# Prdx2 knockout versus wild-type labelled red blood cells in mice, day 20

Peroxiredoxin 2 (Prdx2) is a major antioxidant enzyme of red blood cells. Biotin was injected to label every circulating red cell in wild-type and Prdx2 knockout male mice. Twenty days later, the labelled cells, which had been in circulation for at least that long, were purified and their metabolites measured.

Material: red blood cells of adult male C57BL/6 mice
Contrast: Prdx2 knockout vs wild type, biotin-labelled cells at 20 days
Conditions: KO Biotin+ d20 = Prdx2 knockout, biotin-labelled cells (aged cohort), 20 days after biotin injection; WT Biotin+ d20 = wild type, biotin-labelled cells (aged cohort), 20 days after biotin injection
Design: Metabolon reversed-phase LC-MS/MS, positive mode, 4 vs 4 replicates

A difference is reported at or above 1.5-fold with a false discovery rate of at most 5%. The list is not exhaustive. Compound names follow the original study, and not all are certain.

Of 40 compounds tested, 2 were higher and 5 lower in “KO Biotin+ d20” than in “WT Biotin+ d20”.

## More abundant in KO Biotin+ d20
metabolite,fold_change,consistent_replicates
NMN,1.9x,4/4
CAR 2:0,1.6x,4/4

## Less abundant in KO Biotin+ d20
compound,fold_change,consistent_replicates
Ergothioneine,2.6x,4/4
Pantothenic acid,2.2x,4/4
5'-Methylthioadenosine,1.9x,4/4
CAR 8:0,1.8x,4/4
gamma-Glutamylvaline,1.7x,4/4

Knockout cells have less ergothioneine, pantothenate, 5'-methylthioadenosine and octanoylcarnitine, and more NMN and acetylcarnitine.